**STAG2 Cohesin subunit SA-2, Homo sapiens (entries 1 to 244 of 733)**

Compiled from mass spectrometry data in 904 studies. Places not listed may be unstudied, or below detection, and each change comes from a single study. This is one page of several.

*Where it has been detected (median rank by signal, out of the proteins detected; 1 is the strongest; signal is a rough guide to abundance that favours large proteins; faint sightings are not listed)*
• D283 Med cells | rank 170 of 9600 (1 study)
• NALM-6 cells | rank 250 of 8100 (1 study)
• RCC4 cells | rank 390 of 6300 (1 study)
• KBM-7 cells | rank 440 of 7500 (1 study)
• Burkitt lymphoma tumor | rank 370 of 4900 (1 study)
• NCI-H929 cells | rank 520 of 8500 (1 study)
• KYSE-270 cells | rank 510 of 8300 (1 study)
• K029A cells | rank 460 of 6600 (1 study)
• cervical squamous cell carcinoma cells | rank 460 of 6300 (1 study)
• NCI-H1568 cells | rank 560 of 7200 (1 study)
• LM2 cells | rank 580 of 7400 (1 study)
• fibroblasts (Homo sapiens with Human betaherpesvirus 5) | rank 620 of 6900 (1 study)
• MOLT-4 cells | rank 590 of 5600 (2 studies, 440 to 740)
• T2 cells | rank 550 of 4700 (1 study)
• COR-L24 cells | rank 740 of 8500 (1 study)
• MDA-MB-231-LM2 cells | rank 650 of 5600 (1 study)
• JJN-3 cells | rank 820 of 8400 (1 study)
• SEM cells | rank 820 of 8100 (1 study)
• KCNR cells | rank 860 of 8700 (1 study)
• MEL202 R625G-DEG cells | rank 860 of 7900 (1 study)
• LNCaP AI cells | rank 790 of 6700 (1 study)
• OCI-Ly1 cells | rank 870 of 7900 (1 study)
• TT cells | rank 890 of 8100 (1 study)
• Mast97 cells | rank 940 of 8700 (1 study)
• MAST109 cells | rank 950 of 8700 (1 study)
• 293T cells (Homo sapiens with Severe acute respiratory syndrome coronavirus 2) | rank 890 of 7600 (1 study)
• MKL-1 cells (Homo sapiens with Merkel cell polyomavirus) | rank 670 of 3900 (1 study)
• A549 cells (Homo sapiens with Simian adenovirus Y25 with Severe acute respiratory syndrome coronavirus 2) | rank 860 of 6400 (1 study)
• PeTa cells | rank 660 of 3700 (1 study)
• Ewing sarcoma xenograft tumors (Homo sapiens with Mus musculus) | rank 820 of 5600 (1 study)
• iPS cells | rank 650 of 3400 (5 studies, 480 to 2700)
• WaGa cells (Homo sapiens with Merkel cell polyomavirus) | rank 720 of 4200 (1 study)
• fibroblasts (Homo sapiens with Murine respirovirus) | rank 960 of 7300 (1 study)
• TEX cells | rank 940 of 6800 (1 study)
• SK-BR-3 cells | rank 870 of 5600 (1 study)
• iPSC-derived retinal pigment epithelium | rank 1000 of 7600 (1 study)
• embryoid bodies | rank 1000 of 7200 (1 study)
• BT-20 cells | rank 1100 of 8100 (1 study)
• HEK293T cells (Homo sapiens with Severe acute respiratory syndrome coronavirus 2) | rank 890 of 5200 (1 study)
• Ishikawa cells | rank 900 of 5400 (2 studies, 540 to 1300)
• embryonic stem cells | rank 1100 of 7200 (5 studies, 650 to 2400)
• naive T cells | rank 940 of 5400 (1 study)
• enteroids | rank 1000 of 6300 (1 study)
• BxPC-3 cells | rank 750 of 3400 (2 studies)
• 293T cells | rank 950 of 5400 (2 studies, 890 to 1000)
• LS1034 cells | rank 1200 of 7900 (1 study)
• RS4;11 cells | rank 990 of 5800 (1 study)
• iPSC-derived neuronal cells | rank 1100 of 7600 (1 study)
• memory T cells | rank 970 of 5500 (1 study)
• HSMM-C3 cells | rank 850 of 4100 (1 study)
• CD34+ bone marrow cells | rank 850 of 4100 (1 study)
• PEO1 cells | rank 1100 of 6300 (1 study)
• HFFF2 cells (Homo sapiens with Human betaherpesvirus 5) | rank 1100 of 6800 (1 study)
• Merkel cell carcinoma xenograft tumor (Homo sapiens with Mus musculus) | rank 1400 of 11000 (1 study)
• fibroblasts | rank 1200 of 7300 (3 studies, 950 to 1300)
• 1BR3-hTERT cells | rank 1200 of 7400 (1 study)
• A549-hACE2 cells | rank 1100 of 6700 (1 study)
• Huh7 cells (Homo sapiens with Severe acute respiratory syndrome coronavirus 2) | rank 1200 of 7600 (1 study)
• peripheral blood leukemia cells | rank 1000 of 5600 (3 studies, 1000 to 1100)
• RH36 cells | rank 910 of 4300 (1 study)
• A549 cells (Homo sapiens with Human adenovirus C serotype 5) | rank 1100 of 5600 (1 study)
• neuroblastoma cells | rank 880 of 3800 (1 study)
• T-ALL cells | rank 990 of 4800 (2 studies, 630 to 1400)
• A549-hACE2 cells (Homo sapiens with Severe acute respiratory syndrome coronavirus 2) | rank 1200 of 6700 (1 study)
• peripheral blood AML blasts | rank 1100 of 5500 (1 study)
• DKFZ-BT40 cells | rank 1100 of 5600 (1 study)
• THP-1 macrophages (Homo sapiens with Vaccinia virus) | rank 1200 of 7200 (1 study)
• Panc 10.05 cells | rank 1100 of 5500 (1 study)
• renal proximal tubular epithelial cells (Homo sapiens with BK polyomavirus) | rank 1300 of 7500 (1 study)
• ME-1 cells | rank 1200 of 5800 (1 study)
• pelvis bone marrow | rank 1100 of 5500 (1 study)
• JeKo-1 cells | rank 1100 of 5500 (1 study)
• blood neutrophils | rank 950 of 3900 (8 studies, middle half 880 to 1300)
• OV231 cells | rank 1300 of 7200 (1 study)
• MDA-MB-468 cells | rank 1200 of 6200 (4 studies, 780 to 1600)
• Ewing sarcoma cells | rank 1300 of 7300 (1 study)
• thymus | rank 860 of 3100 (1 study)
• pluripotent stem cells | rank 1200 of 5600 (1 study)
• GSC456 glioblastoma stem cells | rank 1300 of 7000 (1 study)
• SW620 cells | rank 1300 of 6500 (5 studies, 800 to 1800)
• cultured cancer cells | rank 1400 of 8300 (1 study)
• SET-2 cells | rank 1200 of 5900 (1 study)
• stem cell-derived cerebral organoids | rank 1200 of 5600 (1 study)
• PL-21 cells | rank 1200 of 5700 (1 study)
• renal proximal tubular epithelial cells | rank 1400 of 7500 (1 study)
• SU.86.86 cells | rank 1400 of 7900 (1 study)
• HCCLM3 cells | rank 1200 of 5800 (1 study)
• U1 cells (Homo sapiens with Human immunodeficiency virus 1) | rank 1300 of 6400 (1 study)
• EOL-1 cells | rank 1300 of 5900 (1 study)
• ML-2 cells | rank 1300 of 5800 (1 study)
• ovarian clear cell carcinoma cells | rank 1300 of 6100 (1 study)
• gastric cancer cell lines | rank 1500 of 7500 (1 study)
• HEL92.1.7 cells | rank 1300 of 5800 (1 study)
• Patu-T cells | rank 880 of 2800 (1 study)
• induced pluripotent stem cells | rank 1500 of 7700 (15 studies, middle half 1100 to 2200)
• peripheral blood mononuclear cells | rank 1300 of 6100 (4 studies, 940 to 2900)
• HFFF2 cells | rank 1400 of 6700 (1 study)
• AML blasts | rank 1300 of 5800 (2 studies, 960 to 1600)
• HFFF-TERT fibroblasts (Homo sapiens with Vaccinia virus) | rank 1400 of 6900 (2 studies, 1300 to 1600)
• T24 cells | rank 1300 of 5700 (3 studies, 1200 to 2800)
• N/TERT-1 keratinocytes | rank 1400 of 6900 (1 study)
• GAMG cells | rank 1400 of 7000 (2 studies, 930 to 2000)
• HLE-B3 cells | rank 1200 of 4600 (1 study)
• C-28/I2 cells | rank 1100 of 3800 (1 study)
• Flp-In 293 cells | rank 1500 of 7700 (1 study)
• MOLM-13 cells | rank 1300 of 5800 (3 studies, 1300 to 2300)
• intestinal epithelial cell monolayers | rank 1300 of 5500 (1 study)
• OV81.2 cells | rank 1500 of 7200 (1 study)
• LM3 cells | rank 1300 of 5300 (1 study)
• CD34+ hematopoietic stem/progenitor cells | rank 1500 of 7000 (1 study)
• HAP1 cells | rank 1500 of 7100 (11 studies, middle half 790 to 1600)
• MM6 cells | rank 1400 of 5900 (1 study)
• OVCAR-3 cells | rank 1700 of 8700 (2 studies, 730 to 2600)
• UT-7 cells | rank 1400 of 5900 (1 study)
• BT-549 cells | rank 1400 of 5900 (4 studies, 1100 to 2300)
• HFFF-TERT fibroblasts | rank 1500 of 6900 (2 studies, 1300 to 1700)
• osteosarcoma cells | rank 1500 of 7100 (1 study)
• KM12 cells | rank 1300 of 5500 (2 studies, 1300 to 1400)
• acute myeloid leukemia cells | rank 1200 of 4300 (1 study)
• HaCaT cells (Homo sapiens with Human alphaherpesvirus 1) | rank 1400 of 5800 (1 study)
• cultured breast cell line | rank 1500 of 6900 (1 study)
• HPAF-II cells | rank 1300 of 4900 (1 study)
• head and neck squamous cell carcinoma tumor | rank 1800 of 9200 (1 study)
• MCF7 and T47D cells | rank 1600 of 7400 (1 study)
• PLB-985 cells | rank 1400 of 5900 (1 study)
• Mono-Mac-6 cells | rank 1400 of 6000 (1 study)
• mesangial cells | rank 1500 of 6800 (1 study)
• iPSC-derived neural cells | rank 1700 of 8300 (1 study)
• Capan-2 cells | rank 1300 of 4900 (1 study)
• HEK293T cells | rank 1400 of 5600 (38 studies, middle half 1100 to 2100)
• Jurkat cells | rank 1500 of 6500 (15 studies, middle half 1100 to 1800)
• AMO-1 cells | rank 1400 of 5300 (1 study)
• HFFF-TERT fibroblasts (Homo sapiens with human cytomegalovirus) | rank 1500 of 5800 (1 study)
• A549 cells (Homo sapiens with Influenza A virus) | rank 1600 of 7100 (4 studies, 1500 to 2000)
• OECM-1 cells | rank 1600 of 6700 (1 study)
• foreskin fibroblasts | rank 1600 of 7200 (1 study)
• SK-N-BE(2) cells (Homo sapiens with Human alphaherpesvirus 3) | rank 1500 of 5600 (1 study)
• mammary xenograft tumor (Homo sapiens with Mus musculus) | rank 1800 of 8100 (1 study)
• AsPC-1 cells | rank 1400 of 5300 (2 studies, 1300 to 1500)
• HT-29 cells | rank 1700 of 7500 (5 studies, 1300 to 2400)
• Ramos cells | rank 1600 of 6600 (3 studies, 970 to 2100)
• BT-474 cells | rank 1500 of 5800 (4 studies, 820 to 2300)
• A549-ACE2 cells | rank 1500 of 5700 (3 studies, 1500 to 3000)
• U937 cells | rank 1500 of 5400 (6 studies, 830 to 1900)
• neutrophils | rank 1100 of 3100 (4 studies, 890 to 2000)
• MIA PaCa-2 cells | rank 1600 of 6100 (8 studies, middle half 1300 to 2300)
• OCI-AML5 cells | rank 1600 of 5900 (1 study)
• LP-1 cells | rank 1800 of 8100 (1 study)
• SF188 cells | rank 1100 of 2800 (1 study)
• K562 cells | rank 1600 of 6000 (22 studies, middle half 1000 to 2300)
• KM12L4a cells | rank 1500 of 5600 (1 study)
• HEK293 cells | rank 1600 of 6000 (42 studies, middle half 1300 to 1900)
• Huh7 cells (Homo sapiens with SARS coronavirus) | rank 1700 of 6500 (1 study)
• low-grade serous ovarian cancer cells | rank 1200 of 3400 (1 study)
• skin | rank 1500 of 5200 (3 studies, 1400 to 2400)
• prostate cancer cells | rank 1900 of 8400 (2 studies, 1300 to 2500)
• chronic lymphocytic leukemia cells | rank 1300 of 3800 (3 studies, 900 to 1500)
• LS180 cells | rank 2200 of 11000 (1 study)
• pleura | rank 1600 of 5500 (1 study)
• SH-SY5Y cells | rank 1800 of 7500 (13 studies, middle half 1000 to 2100)
• NB4 cells | rank 1500 of 4900 (2 studies, 1400 to 1600)
• medulloblastoma | rank 1800 of 7700 (2 studies, 1700 to 2000)
• SaOS-2 cells | rank 1800 of 7000 (1 study)
• pluripotent stem cell-derived neurons | rank 1400 of 4100 (1 study)
• midbrain organoids | rank 1700 of 6300 (1 study)
• T-REx-293 cells | rank 1800 of 7100 (2 studies, 1500 to 2100)
• A549 cells (Homo sapiens with Influenza B virus) | rank 1600 of 5300 (1 study)
• SNU-C5 cells (Homo sapiens with Escherichia coli) | rank 2000 of 9100 (1 study)
• NCI-H660 cells | rank 2100 of 9500 (1 study)
• peripheral blood leukocytes | rank 1400 of 4100 (1 study)
• HEK293 Flp-In cells | rank 2000 of 8400 (1 study)
• RD cells | rank 1900 of 7700 (2 studies, 1400 to 2400)
• HaCaT cells | rank 2000 of 8400 (3 studies, 1300 to 2600)
• HMC3 cells | rank 1900 of 8100 (2 studies, 1400 to 2400)
• NB1 cells | rank 2000 of 8300 (2 studies, 1600 to 2300)
• low-density neutrophils | rank 1200 of 3200 (1 study)
• conventional CD4+ T cells | rank 1200 of 3000 (1 study)
• HL-60 cells | rank 1600 of 5500 (4 studies, 820 to 2200)
• RKO cells | rank 1700 of 5900 (7 studies, 520 to 2700)
• SCaBER cells | rank 1600 of 5400 (1 study)
• HPAC cells | rank 1700 of 6100 (1 study)
• urothelial cells (Homo sapiens with BK polyomavirus) | rank 1900 of 7500 (1 study)
• neural progenitor cells | rank 1900 of 7300 (3 studies, 1700 to 2800)
• cerebral organoids | rank 1800 of 6800 (5 studies, 700 to 2600)
• A431 cells | rank 2000 of 7900 (3 studies, 1400 to 2200)
• SNU-C5 cells | rank 2000 of 8000 (1 study)
• medulloblastoma tumor | rank 2000 of 8300 (1 study)
• Flp-In T-REx 293 cells | rank 2000 of 8300 (1 study)
• SiHa cells (Homo sapiens with Human papillomavirus type 16) | rank 1400 of 3900 (1 study)
• GP2d cells | rank 1800 of 6200 (1 study)
• LPS141 cells | rank 1800 of 6600 (1 study)
• lymphoblastoid cells | rank 1400 of 3600 (2 studies, 1000 to 1700)
• Huh7 cells | rank 1900 of 7300 (10 studies, middle half 1600 to 2800)
• Caco-2 cells (Homo sapiens with Severe acute respiratory syndrome coronavirus 2) | rank 1700 of 5200 (3 studies, 1100 to 2600)
• MCF-7 cells | rank 1700 of 5400 (23 studies, middle half 1100 to 2200)
• PNT1A cells | rank 1700 of 5300 (1 study)
• KM12SM cells | rank 1900 of 6700 (1 study)
• SD-1 cells | rank 1700 of 5700 (1 study)
• CD3+ T cells | rank 1300 of 3100 (1 study)
• iPSC-derived astrocytes (Homo sapiens with JC polyomavirus) | rank 2000 of 7600 (1 study)
• NCI-H1975 cells | rank 1700 of 5500 (2 studies, 1600 to 1900)
• lymphoma cell lines | rank 2200 of 9100 (1 study)
• anterior lens capsule | rank 1700 of 5500 (1 study)
• iPSC-derived microglia | rank 1900 of 6700 (2 studies, 1100 to 2700)
• CD4+ T cells | rank 2100 of 7700 (2 studies, 1300 to 2800)
• ventricular zone | rank 1200 of 2600 (1 study)
• VCaP cells | rank 1900 of 6300 (2 studies, 1500 to 2200)
• DKFZ-BT66 cells | rank 1800 of 5700 (1 study)
• SW480 cells | rank 1900 of 6700 (8 studies, middle half 1500 to 2100)
• urothelial cells | rank 2000 of 7500 (1 study)
• LNCaP-abl cells | rank 1000 of 1900 (1 study)
• A549-ACE2 cells (Homo sapiens with Severe acute respiratory syndrome coronavirus 2) | rank 1800 of 5700 (3 studies, 1600 to 2900)
• skin tumor | rank 1900 of 6500 (1 study)
• regulatory T cells | rank 1300 of 3100 (1 study)
• HMy2.C1R cells | rank 2100 of 7700 (1 study)
• OPM-2 cells | rank 2100 of 8100 (1 study)
• H460 cells | rank 1900 of 6500 (1 study)
• prostate cancer organoids | rank 2000 of 7100 (1 study)
• SK-N-BE(2) cells | rank 1900 of 6600 (2 studies, 1200 to 2700)
• OCI-AML3 cells | rank 1600 of 4300 (3 studies, 1500 to 2400)
• OE33 cells | rank 1600 of 4600 (2 studies, 1600 to 1700)
• giant cell tumor of bone cells | rank 2000 of 7000 (1 study)
• TIG-3 cells | rank 2000 of 6700 (1 study)
• Huh7 cells (Homo sapiens with MERS coronavirus) | rank 2000 of 6900 (1 study)
• QBI-293 cells | rank 2000 of 7000 (1 study)
• OCI-AML2 cells | rank 1800 of 5200 (2 studies, 1400 to 2100)
• HCT-15 cells | rank 1800 of 5400 (1 study)
• CD4+CCR6+ T cells | rank 1700 of 5000 (1 study)
• T cells | rank 1600 of 4200 (6 studies, 1200 to 3000)
• B-ALL cells | rank 1100 of 1800 (1 study)
• MDA-MB-231 cells | rank 1800 of 5600 (25 studies, middle half 1300 to 2400)
• THP-1 cells | rank 1900 of 5900 (13 studies, middle half 1600 to 2300)
• iPSC-derived cardiac cells | rank 2100 of 6800 (1 study)
• CD4+ CAR-T cells | rank 1800 of 5100 (1 study)
• colon cancer cells | rank 2000 of 6100 (1 study)
• Hep3B2.1-7 cells | rank 2000 of 6600 (1 study)
• SW480 and SW620 cells | rank 1500 of 3700 (1 study)
• T47D cells | rank 1900 of 5700 (4 studies, 1000 to 3100)
• 1321N1 cells | rank 2600 of 11000 (1 study)
• mobilized peripheral blood CD34+ cells | rank 2300 of 8300 (1 study)
• 1411H cells | rank 1200 of 2100 (1 study)
• Calu-3 cells (Homo sapiens with Severe acute respiratory syndrome coronavirus 2) | rank 2200 of 7400 (4 studies, 850 to 3100)
• fibroblasts (Homo sapiens with human cytomegalovirus) | rank 2100 of 6600 (1 study)
• A-498 cells | rank 2200 of 7400 (1 study)